CRYZ Crystallin zeta in Oryctolagus cuniculus

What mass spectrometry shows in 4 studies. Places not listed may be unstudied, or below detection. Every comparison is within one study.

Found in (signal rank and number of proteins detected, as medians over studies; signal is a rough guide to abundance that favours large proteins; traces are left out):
• liver (Oryctolagus cuniculus with Rabbit haemorrhagic disease virus)  no. 33 of 1200 (1 study)
• liver  no. 68 of 800 (3 studies, 39 to 73)
• heart left ventricle  no. 360 of 4300 (1 study)